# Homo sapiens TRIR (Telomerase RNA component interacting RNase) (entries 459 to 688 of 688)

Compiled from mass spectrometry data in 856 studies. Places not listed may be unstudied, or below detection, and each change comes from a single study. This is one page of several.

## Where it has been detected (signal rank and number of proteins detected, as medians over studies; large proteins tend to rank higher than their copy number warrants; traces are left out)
- SU.86.86 cells | no. 3700 of 7900 (1 study)
- HPNE cells | no. 2900 of 4900 (1 study)
- OE33 cells | no. 2800 of 4600 (2 studies, 2500 to 3100)
- CuFi-5 cells | no. 2500 of 3700 (1 study)
- pericytes | no. 3400 of 6500 (1 study)
- urinary bladder | no. 2800 of 4600 (1 study)
- CD34+ bone marrow cells | no. 2700 of 4100 (1 study)
- blood neutrophils | no. 2600 of 4000 (3 studies, 2400 to 2800)
- retinal pigment epithelium | no. 3600 of 7100 (1 study)
- MEL202 R625G-DEG cells | no. 3800 of 7900 (1 study)
- lentoid bodies | no. 4000 of 8700 (1 study)
- coronary artery smooth muscle cells | no. 2700 of 4000 (1 study)
- LM2 cells | no. 3600 of 7400 (1 study)
- ERα-CALUX cells | no. 2900 of 4700 (1 study)
- KURAMOCHI cells | no. 3000 of 5100 (1 study)
- urothelial cells (Homo sapiens with BK polyomavirus) | no. 3700 of 7500 (1 study)
- A1847 cells | no. 2900 of 4400 (1 study)
- HaCaT cells (Homo sapiens with Human alphaherpesvirus 1) | no. 3300 of 5800 (1 study)
- urothelial cells | no. 3800 of 7500 (1 study)
- esophagus | no. 3300 of 5900 (2 studies, 3200 to 3500)
- colorectal cancer organoids | no. 3400 of 6300 (2 studies, 3100 to 3800)
- colorectal tumor | no. 3400 of 6100 (3 studies, 1600 to 4100)
- testis | no. 3300 of 5700 (1 study)
- dermal fibroblasts | no. 3300 of 5700 (8 studies, middle half 2800 to 4100)
- monocyte-derived macrophages | no. 3300 of 5800 (3 studies, 2500 to 4100)
- adrenal gland | no. 3700 of 6900 (2 studies, 3400 to 3900)
- HFFF-TERT fibroblasts (Homo sapiens with human cytomegalovirus) | no. 3800 of 7300 (1 study)
- tumor pericytes | no. 3300 of 5600 (1 study)
- pleura | no. 3300 of 5500 (1 study)
- oral squamous cell carcinoma | no. 3000 of 4600 (1 study)
- hepatocytes | no. 3200 of 5100 (3 studies, 2000 to 3200)
- liver metastasis | no. 3800 of 7000 (1 study)
- BT40 cells | no. 3100 of 4600 (1 study)
- renal proximal tubular epithelial cells (Homo sapiens with BK polyomavirus) | no. 3900 of 7500 (1 study)
- BT-20 cells | no. 3500 of 6000 (2 studies, 2500 to 4500)
- skin | no. 3100 of 4700 (3 studies, 1500 to 3400)
- skin organoid epidermis | no. 3800 of 7100 (1 study)
- LM3 cells | no. 3300 of 5300 (1 study)
- liver sinusoidal endothelial cells | no. 3800 of 6800 (1 study)
- renal proximal tubular epithelial cells | no. 4000 of 7500 (1 study)
- SW1463 cells | no. 4300 of 8600 (1 study)
- iPSC-derived myoblasts | no. 3600 of 5700 (1 study)
- right atrium | no. 3400 of 5200 (1 study)
- kidney tubular epithelial cells | no. 4500 of 9200 (1 study)
- hepatic stellate cells | no. 3800 of 6400 (1 study)
- myotubes | no. 3300 of 4800 (1 study)
- iPSC-derived cardiac cells | no. 4000 of 6800 (1 study)
- skull | no. 3500 of 5100 (1 study)
- medulloblastoma tumor | no. 4400 of 8300 (1 study)
- hippocampal graft (Homo sapiens with Mus musculus) | no. 4300 of 7600 (1 study)
- astrocytes (Homo sapiens with Severe acute respiratory syndrome coronavirus 2) | no. 3700 of 5600 (1 study)
- kidney tubulointerstitium | no. 4100 of 6800 (1 study)
- pelvis bone marrow | no. 3700 of 5500 (1 study)
- fibroblasts (Homo sapiens with human cytomegalovirus) | no. 4000 of 6600 (1 study)
- patient-derived tumoroids | no. 4000 of 6600 (1 study)
- HMC3 cells | no. 4500 of 8100 (2 studies, 3200 to 5700)
- enteroids | no. 4000 of 6300 (1 study)
- IMR-90 cells | no. 4300 of 7500 (1 study)
- iPSC-derived retinal pigment epithelium | no. 4400 of 7600 (1 study)
- cancer-associated fibroblasts | no. 4000 of 6400 (1 study)
- A549-hACE2 cells | no. 4200 of 6700 (1 study)
- OV81.2 cells | no. 4300 of 7200 (1 study)
- A549-hACE2 cells (Homo sapiens with Severe acute respiratory syndrome coronavirus 2) | no. 4200 of 6700 (1 study)
- induced hepatocytes | no. 3900 of 5900 (1 study)
- astrocytes | no. 3900 of 5600 (1 study)
- fibroblasts (Homo sapiens with Murine respirovirus) | no. 4500 of 7300 (1 study)
- fibroblasts | no. 4500 of 7300 (3 studies, 2200 to 4600)
- THP-1 macrophages (Homo sapiens with Vaccinia virus) | no. 4500 of 7200 (1 study)
- LNCaP AI cells | no. 4300 of 6700 (1 study)
- transplanted colon organoids | no. 4400 of 6700 (1 study)
- valve interstitial cells | no. 4700 of 7600 (1 study)
- iPSC-derived microglia | no. 4500 of 6500 (1 study)
- colon goblet cells | no. 4700 of 6800 (1 study)
- placenta barrier model | no. 4900 of 7200 (1 study)
- synovial membrane | no. 4800 of 7000 (1 study)
- prefrontal cortex | no. 5500 of 8500 (1 study)

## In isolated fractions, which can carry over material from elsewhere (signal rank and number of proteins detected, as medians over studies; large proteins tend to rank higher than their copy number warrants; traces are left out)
- HL-60 cells, nucleus | no. 140 of 1900 (1 study)
- MDA-MB-231 cells, perchloric acid-soluble fraction | no. 100 of 540 (1 study)
- MDA-MB-231 cells, nucleus | no. 550 of 4600 (1 study)
- SU-DHL-5 cells, chromatin | no. 550 of 3400 (1 study)
- HEK293 cells, nucleoplasm | no. 720 of 4000 (1 study)
- MDA-MB-231 cells, cytosol | no. 850 of 4200 (1 study)
- BLaER1 cells, chromatin | no. 980 of 4800 (1 study)
- HAP1 cells, nucleus | no. 710 of 2400 (1 study)
- KBM-7 cells, chromatin | no. 850 of 3200 (1 study)
- MDA-MB-231 cells, membranes | no. 1200 of 4300 (1 study)
- IMR-90 cells, soluble fraction | no. 1600 of 7100 (1 study)
- HEK293F cells, nucleus | no. 1500 of 5100 (1 study)

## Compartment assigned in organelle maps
- nucleus | U2OS cells, NCI-H1568 cells, NCI-H1975 cells, NCI-H2009 cells, NCI-H727 cells, Flp-In 293 cells, HEK293 cells, THP-1 cells, iNeurons, CFBE41o- cells

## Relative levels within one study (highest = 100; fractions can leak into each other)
- haematopoietic and lymphoid cancer cell lines 100, autonomic ganglia cancer cell lines 52, prostate cancer cell lines 40, stomach cancer cell lines 39, down to thyroid cancer cells 12
- HCC1187 cells 100, LCC2 cells 84, MCF7 cells 78, HCC1937 cells 71, down to SK-BR-3 cells 48
- KG-1a cells 100, OCI-AML5 cells 99, UT-7 cells 89, U-937 cells 86, down to HL-60 cells 38
- white adipose tissue 100, stromal vascular fraction 99, adipocytes 26
- HEK293T cells 100, HCT116 cells 92, RPE1 cells 90, U2OS cells 28
- PH5CH hepatocytes 100, Hep3B cells 88, Huh7 cells 77, SNU-182 cells 57, down to HuH-1 cells 12
- NCI-H1975 cells 100, LPS141 cells 69, Jurkat cells 65, MCF7 cells 62, down to BLM cells 36
- SW1990 cells 100, PANC-1 cells 75, MIA PaCa-2 cells 74, Panc 10.05 cells 63, down to HPAC cells 40
- MCF7 cells 100, HEK293 cells 31, GAMG cells 10, LNCaP cells 8, down to RKO cells 1
- PH5CH cells 100, Hep3B cells 89, Huh7 cells 78, SNU-182 cells 57, down to HuH-1 cells 13
- GIN8 cells 100, GIN31 cells 89, GIN28 cells 67, astrocytes 32
- OVSAHO cells 100, IGROV1 cells 71, A2780 cells 68, SK-OV-3 cells 58, down to KURAMOCHI cells 24

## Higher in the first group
- human BT-549 breast cancer cells vs human MCF-10A breast epithelial cells; BT-549 triple-negative breast cancer cells vs non-tumorigenic MCF-10A cells: 1.8x (n=9)
- human Calu-3 cells; SARS-CoV-2 infection (24 h) vs mock: 1.3x (n=3)
- human cerebral organoids derived from stem cells; day 43 vs day 0 of differentiation: 1.4x (n=4)
- colon tissue from colorectal cancer patients; colorectal cancer tumor vs adjacent normal tissue: 1.7x (n=45)
- esophageal biopsies from people; active eosinophilic esophagitis vs controls without active disease: 2.1x (n=15)
- laser-microdissected epithelial cells from human fallopian tube lesions and high-grade serous carcinoma; invasive carcinoma vs FOXJ1-negative epithelium: 1.7x (n=6)
- human HCCLM3 hepatocellular carcinoma cells; TGFB1 (10 ng/mL, 48 h) vs untreated: 1.9x (n=3)
- immature hepatocytes (day 16 of differentiation) derived from human embryonic stem cells; HNF4A DNA-binding domain deletion vs wild type, at day 16: 1.6x (n=4)
- human induced pluripotent stem cells 201B7 vs human dermal fibroblasts HDF1388 in culture; iPSC 201B7 vs parental dermal fibroblasts: 1.6x (n=3)
- laser-microdissected inner epidermis (excluding stratum corneum) of human skin biopsies; lesional psoriasis skin vs healthy control skin: 1.5x (n=8)
- human induced pluripotent stem cells differentiated into keratinocytes in culture; passage 0 vs day 17 of differentiation: 2.5x (n=5)
- human NGN3-inducible iPSC-derived neurons (NGN3m line) differentiated in culture; day 1 vs day 0 of doxycycline-induced NGN3 differentiation: quantified only in Day 1 (n=3)
- human MDA-MB-231 breast cancer cells vs human MCF-10A breast epithelial cells; MDA-MB-231 triple-negative breast cancer cells vs non-tumorigenic MCF-10A cells: 2.1x (n=9)
- WHO grade I meningioma tumour tissue from patients; formalin-fixed paraffin-embedded vs fresh frozen preservation: 1.6x (n=8)
- mitochondria isolated from COX4I1-knockout human MOLM-13 leukemia cells; wild-type COX4I1 cDNA vs empty vector: 1.6x (n=3)
- human NCI-H1944 lung adenocarcinoma cells; IFN-γ (48 h) vs no IFN-γ, both with negative control siRNA: 1.4x (n=3)
- laser-microdissected cells from formalin-fixed prostate tissue of a patient with signet ring cell carcinoma; signet ring carcinoma cells vs non-cancerous epithelial cells: 1.8x (n=3)
- human induced pluripotent stem cell-derived retinal pigment epithelium monolayers; 12 h after enzymatic dissociation vs undissociated monolayer: 1.4x (n=3)
- human induced pluripotent stem cell-derived retinal pigment epithelium monolayers; 48 h after enzymatic dissociation vs undissociated monolayer: 1.4x (n=3)
- chromatin fraction of human U2OS cells; H2O2 (60 min) vs untreated: 1.9x (n=4)
- uterine fibroid tissue from women undergoing surgery vs uterine myometrium tissue from women undergoing surgery for uterine fibroids; fibroid vs myometrium: 1.9x (n=39)

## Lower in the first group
- human 1BR3-hTERT immortalized fibroblasts; 6 Gy irradiation (48 h) vs untreated, in PBRM1 knockout cells: 1.9x (n=2)
- human 22Rv1 prostate cancer cells; PeS-9 (4 µM, 48 h) vs DMSO vehicle: 1.6x (n=3)
- human A375 melanoma cells; A922500 (DGAT1 inhibitor, 72 h) vs untreated: 1.8x (n=3)
- human A549 lung carcinoma cells (lysate); actinomycin D + nutlin-3a vs untreated: 3.1x (n=3)
- human A549 lung carcinoma cells; PRDX6 knockdown vs control siRNA: 1.6x (n=3)
- human A549 lung carcinoma cells; 4 Gy ionizing radiation vs unirradiated, both control siRNA: 1.9x (n=3)
- human CHLA-25 Ewing sarcoma cells with doxycycline-inducible EWSR1-ERG shRNA; doxycycline-induced EWSR1-ERG knockdown vs untreated: 2.7x (n=3)
- primary human coronary artery endothelial cells cultured for 7 days; 1% O2 vs 20% O2 for 7 days: 1.8x (n=5)
- 10-week cortical organoids differentiated from human induced pluripotent stem cells vs human induced pluripotent stem cells (UCLiOO017-A-1 line); cortical organoids (IDMA medium) vs undifferentiated iPSCs: 2.2x (n=3)
- normal human dermal fibroblasts cultured in vitro; conversion into adipocyte-like cells vs non-converted fibroblasts: 3.1x (n=6)
- esophageal biopsies from humans; Barrett's esophagus vs normal esophagus: 1.7x (n=5)
- human EW-3 Ewing sarcoma cells with doxycycline-inducible EWSR1-ERG shRNA; doxycycline-induced EWSR1-ERG knockdown vs untreated: 2.2x (n=3)
- human gingival fibroblasts cultured in vitro; HSV-1 infection 72 h vs 0 h: 1.5x (n=3)
- patient-derived GNS166 glioma stem cells cultured as adherent neural stem cell cultures; 5 µM FRB44 vs untreated: 1.6x (n=4)
- human HFFF-TERT telomerase-immortalised foreskin fibroblasts; MVA infection with cytosine arabinoside (18 h) vs mock-infected: 1.3x (n=2)
- human HMC3 microglial cells; Torin2 (24 h) vs DMSO: 1.5x (n=3)
- secreted proteins in serum-free conditioned medium of human HS-5 bone marrow stromal cells; LYN knockout vs wild type: quantified only in LYN WT (n=3)
- human HT29 colorectal cancer cells; PHD2 and GSTP1 double knockout vs control: 1.6x (n=3)
- human hTERT RPE-1 retinal pigment epithelial cells; ionizing radiation-induced senescence vs proliferating cells: 2.9x (n=4)
- NP-40-soluble fraction of human IMR90 lung fibroblasts; replicative senescent vs proliferative: 1.7x (n=4)
- NP-40-soluble fraction of human IMR90 lung fibroblasts; replicative senescent vs proliferative, both ATP-supplemented: 2x (n=4)
- total lysate of human IMR90 lung fibroblasts; replicative senescent vs proliferative: 1.5x (n=4)
- proliferative early-passage human IMR90 lung fibroblasts; serum starvation (0.01% FBS, 1 day) vs complete medium: 2.3x (n=3)
- induced hepatocytes differentiated from human iPSCs in culture vs human induced pluripotent stem cells; induced hepatocytes vs iPSCs, both control: 1.6x (n=5)
- human hiPSC-derived Ngn2-induced neurons vs human hiPSCs; Ngn2-induced neurons (18 days) vs hiPSCs: 2.2x (n=2)
- day-12 induced neurons derived from human H9 embryonic stem cells; ATG12 knockout vs wild type: 1.5x (n=3)
- human iPSC-derived cells carrying doxycycline-inducible NGN2, cultured feeder-free; day 7 of neuronal induction vs undifferentiated iPSCs: 1.9x (n=3)
- human iPSC-derived cells carrying doxycycline-inducible NGN2, cultured feeder-free; day 14 of neuronal induction vs undifferentiated iPSCs: 2.4x (n=3)
- human induced pluripotent stem cells differentiated into keratinocytes in culture; day 17 of differentiation vs day 0: 2.4x (n=5)
- human KOLF2.1J iPSCs differentiated into neurons in culture; day 21 of neuronal differentiation vs undifferentiated iPSCs: 1.6x (n=5)
- human iPSC-derived (KOLF2.1J) neurons differentiated for 21 days; HSV-1 (MOI 0.1, 5 days) vs mock infection: 2x (n=3)
- human iPSC-derived (KOLF2.1J) neurons differentiated for 21 days; HSV-1 (MOI 1, 5 days) vs mock infection: 2.6x (n=3)
- human Ff-I01 iPSCs differentiated into hepatocyte-like cells in 2D culture; day 7 of differentiation vs day 0 iPSCs: 1.4x (n=3)
- human Ff-I01 iPSCs differentiated into hepatocyte-like cells in 2D culture; day 9 of differentiation vs day 0 iPSCs: 1.8x (n=3)
- human Ff-I01 iPSCs differentiated into hepatocyte-like cells in 2D culture; day 11 of differentiation vs day 0 iPSCs: 1.8x (n=3)
- human Ff-I01 iPSCs differentiated into hepatocyte-like cells in 2D culture; day 13 of differentiation vs day 0 iPSCs: 2.1x (n=3); this study has 2 more such comparisons
- immortalized human KM155C25 skeletal muscle satellite cells; differentiation day 1 (24 h) vs proliferating myoblasts (day -1): 1.4x (n=3)
- immortalized human KM155C25 skeletal muscle satellite cells; differentiation day 2 (48 h) vs proliferating myoblasts (day -1): 1.5x (n=3)
- immortalized human KM155C25 skeletal muscle satellite cells; differentiation day 3 (72 h) vs proliferating myoblasts (day -1): 1.9x (n=3)
- immortalized human KM155C25 skeletal muscle satellite cells; differentiation day 4 (96 h) vs proliferating myoblasts (day -1): 2.1x (n=3)
- human LNCaP prostate cancer cells vs human RWPE-1 benign prostate epithelial cells; LNCaP prostate cancer cells vs benign RWPE-1 cells, both in MEM: 3.6x (n=3)
- human MCF-7 breast cancer cells FACS-sorted from 3D spheroids; co-culture with neural progenitor cells vs spheroids alone: 2x (n=4)
- human MDA-MB-231 breast cancer cells; palbociclib (7 days) vs DMSO, in serum-containing medium: 2.7x (n=2)
- human MDA-MB-231 breast cancer cells; palbociclib (7 days) vs DMSO, serum-free medium for the last 24 h: 2x (n=3)
- primary human myotubes differentiated in culture from skeletal muscle myoblasts in serum-free medium; day 10 vs day 1 of differentiation, with IGF1: 1.7x (n=4)
- human NB1 neuroblastoma cells; ALKAL2 with lorlatinib vs ALKAL2 alone, 24 h: 1.3x (n=2)
- iPSC-derived neural stem cells from human donors; 3D neurosphere culture vs 2D monolayer culture: 1.4x (n=5)
- primary proximal tubular epithelial cells cultured from human kidney; hypoxia (1% O2, 24 h) vs normoxia (20% O2, 24 h): 1.3x (n=3)
- human ReNcell neural stem cells differentiated into neurons; day 3 vs day 0 of neuronal induction, 2D culture: 1.7x (n=2)
- human ReNcell neural stem cells differentiated into neurons; day 8 vs day 0 of neuronal induction, 2D culture: 2.4x (n=2)
- human ReNcell neural stem cells differentiated into neurons; day 18 vs day 0 of neuronal induction, 2D culture: 2.7x (n=2)
- human ReNcell neural stem cells differentiated into neurons; day 3 vs day 0 of neuronal induction, 3D culture: 2x (n=2); this study has 2 more such comparisons
- human RPE1 cells arrested in G1 with palbociclib; palbociclib 6 days vs 2 days: 1.4x (n=3)
- human RPE1 cells arrested in G1 with palbociclib; palbociclib alone (enlarged) vs palbociclib plus Torin1 for 6 days: 1.3x (n=3)
- human SH-SY5Y neuroblastoma cells; FT671 vs DMSO, undifferentiated: 1.6x (n=3)
- human SH-SY5Y neuroblastoma cells; retinoic acid in 10% FBS for 6 days vs undifferentiated: 2x (n=3)
- full-thickness skin biopsies from leg wounds of healthy older adults; 2 days after wounding vs 1 day after wounding: 2x (n=14)
- full-thickness skin biopsies from leg wounds of healthy older adults; 7 days after wounding vs 1 day after wounding: 2.1x (n=14)
- human SNU-C5 colorectal cancer cells; EPEC-1 TirAA infection (2 h) vs uninfected: 1.4x (n=2)
- PMA-differentiated human THP-1 macrophages; MVA infection (12 h) vs mock-infected (12 h): 1.4x (n=2)
- PMA-differentiated human THP-1 macrophages; MVA infection with cytosine arabinoside (12 h) vs mock-infected (12 h): 1.4x (n=2)
- PMA-differentiated human THP-1 macrophages vs human THP-1 cells; PMA-differentiated M0 macrophages vs undifferentiated THP-1 monocytes: 1.5x (n=3)
- human U937 promonocytic cells; DON plus prostratin vs untreated: 1.4x (n=3)
- human WERI-RB1 retinoblastoma cells; etoposide-resistant WERI-ETOR vs parental WERI-RB1: 1.6x (n=5)
- human WI-38 fibroblast cells; aging vs control: 3.3x

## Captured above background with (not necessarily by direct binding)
- streptavidin pull-downs of biotinylated proteins from human AD-293 cells transiently expressing BirA* fusions, grown with biotin; BirA*-TLK2 pull-down vs BirA* alone: 2.1x (n=9)
- BioID proximity-labeling pull-downs from human Flp-In T-REx 293 cells; BirA-ADAR1 p110 vs BirA-GFP, untreated: quantified only in p110 untreated (n=3)
- BioID proximity-labeling pull-downs from human Flp-In T-REx 293 cells; BirA-ADAR1 p110 vs BirA-GFP, both interferon alpha 2a treated: quantified only in p110 IFN (n=3)
- BioID proximity-labeling pull-downs from human Flp-In T-REx 293 cells; BirA-ADAR1 p110 vs BirA-GFP, both poly(I:C) treated: quantified only in p110 poly(I:C) (n=3)
- BioID proximity-labeling pull-downs from human Flp-In T-REx 293 cells; BirA-ADAR1 p110 EAA mutant vs BirA-GFP, untreated: quantified only in p110 EAA untreated (n=3); this study has 2 more such comparisons
- streptavidin pull-downs of biotinylated nuclear proteins from human HCT116 cells; RBM42-APEX2 pull-down vs parental control without APEX2, untreated: quantified only in RBM42-APEX2 untreated (n=3)
- streptavidin pull-downs of biotinylated nuclear proteins from human HCT116 cells; RBM42-APEX2 pull-down vs parental control without APEX2, both etoposide-treated: quantified only in RBM42-APEX2 etoposide (n=3)
- streptavidin pull-downs of biotinylated proteins from human HEK293 Flp-In T-REx cells expressing FLAG-TurboID constructs; full-length RNPS1-TurboID vs NLS-TurboID control: 2.1x (n=4)
- streptavidin pull-downs of biotinylated proteins from human HEK293 Flp-In T-REx cells expressing Myc-UltraID constructs; full-length RNPS1-UltraID vs NLS-UltraID control: 4x (n=4)
- GFP-Trap pull-downs from human HEK293 Flp-In T-REx cells; ATP5MG-tFT pull-down vs ILE-Deg-tFT pull-down: quantified only in ATP5MG-tFT (n=4)
- GFP-Trap pull-downs from human HEK293 Flp-In T-REx cells; ATP5MG-tFT pull-down vs pull-down from cells without fusion protein: quantified only in ATP5MG-tFT (n=4)
- streptavidin pull-downs of biotinylated proteins from human HEK293 Flp-In T-REx cells; BioID2-RPA3 pull-down vs parental cells without bait, untreated: quantified only in RPA3 untreated (n=3)
- streptavidin pull-downs from human HEK293 cells; tLT330-BirA*Flag pull-down vs BirA*Flag alone: 3.3x (n=3)
- streptavidin pull-downs from human HEK-293 cells expressing AP-ubiquitin and BirA constructs; BirA-RAD18 vs BirA control, both UV-exposed with biotin: 3.4x (n=3)
- pull-downs from human HEK293 cells; MBP-TTC33 pull-down vs empty-vector control: quantified only in MBP-TTC33 (n=2)
- human 293T cells; organic solvent extraction followed by Ti4+-IMAC capture vs total cell lysate: 24x (n=3)
- streptavidin pull-downs from human HEK293T (Flp-In T-REx 293) cells with tetracycline-induced expression of the biotin ligase BirA*, grown with biotin; PSMA4-BirA* pull-down vs BirA* alone: 3.2x (n=4)
- streptavidin pull-downs from human HEK293T cells expressing a TurboID construct; TurboID-FOXQ1 vs TurboID alone, both with CHIR99021: 11x (n=3)
- Af1521 macrodomain pull-downs from human HEK293T cells expressing YFP-PARP14 vs empty control-bead pull-downs from human HEK293T cells expressing YFP-PARP14; Af1521 beads vs empty beads, with wild-type PARP14 expressed: 2.4x (n=5, technical repeats)
- Af1521 macrodomain pull-downs from human HEK293T cells expressing YFP-PARP14 vs empty control-bead pull-downs from human HEK293T cells expressing YFP-PARP14; Af1521 beads vs empty beads, with macrodomain 1 mutant PARP14 expressed: 2.4x (n=5, technical repeats)
- streptavidin pull-downs of biotinylated proteins from human MRC-5/hTERT lung fibroblasts expressing TurboID fusions; IRF9-TurboID vs TurboID-GFP, both with IFN-α2 for 20 min: quantified only in IRF9 20 min (n=3)

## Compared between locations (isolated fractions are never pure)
- Homo sapiens; primary adipocytes vs stromal vascular fraction: 3.4x lower (n=7)
- Homo sapiens; cancer-associated fibroblasts vs cancer cell lines: 1.9x lower (n=3)
- Homo sapiens cultured cells; nucleus vs cytoplasm in mock-infected cells: 2.5x higher (n=4)
- Homo sapiens HEK293F cells; nuclear fraction vs cytoplasmic fraction: 2.6x higher (n=4)
- Homo sapiens; HepG2 cells vs PH5CH hepatocytes: 3.5x lower (n=3)
- Homo sapiens; HLE cells vs PH5CH hepatocytes: 3x lower (n=3)
- extracellular vesicles from conditioned medium of human Jurkat cells; 100,000 g pellet vs 10,000 g pellet: quantified only in 100K pellet (n=3)
- Homo sapiens; KURAMOCHI vs OVSAHO cells: 3.8x lower (n=6)
- Homo sapiens; KURAMOCHI vs CAOV3 cells: 2.2x lower (n=6)
- sorted cells of the IDH1-mutant astrocytoma-derived line LGG275 after growth factor withdrawal; CD44-negative GLAST-negative oligodendrocyte-like cells vs CD44-positive GLAST-positive astrocyte-like cells: 2x higher (n=3)
- Homo sapiens; PC3 vs 22RV1 cells, both vehicle controls in full medium: 1.8x lower (n=2)
- Homo sapiens; RKO cells vs iPSCs: 1.5x higher (n=3)

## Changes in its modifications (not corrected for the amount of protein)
- K146 acetylation (Q9BQ61): human HAP1 cells; MS-275 (3 µM, 24 h) vs untreated: 1.5x lower (n=3)
- K146 acetylation (Q9BQ61): human JJN3 multiple myeloma cells; KANSL2 knockout vs wild type: 1.4x higher (n=4)
- S114 phosphorylation (Q9BQ61): human OVCAR5 ovarian cancer cells; cisplatin for 24 h vs untreated, V5 control cells: 2.5x lower (n=4)
- S114 phosphorylation (Q9BQ61): human OVCAR5 ovarian cancer cells; cisplatin for 24 h vs untreated, V5-CT45 cells: quantified only in CT45 untreated (n=4)
- S114 phosphorylation (Q9BQ61): human retinal pigment epithelial cells; USP7 inhibitor (4 h) vs untreated: 1.9x higher (n=2)
- S114 phosphorylation (Q9BQ61): human retinal pigment epithelial cells; okadaic acid vs untreated: 1.4x higher (n=3)
- S39 phosphorylation (Q9BQ61): human 59M ovarian cancer cells; CT45 siRNA vs control siRNA, untreated: 1.7x lower (n=4)
- T138 phosphorylation (Q9BQ61): human retinal pigment epithelial cells; USP7 inhibitor (2 h) vs untreated: 1.5x higher (n=3)
- T138 phosphorylation (Q9BQ61): human retinal pigment epithelial cells; USP7 inhibitor (4 h) vs untreated: 2.8x higher (n=2)
- T138 phosphorylation (Q9BQ61): human retinal pigment epithelial cells; okadaic acid vs untreated: 1.8x higher (n=3)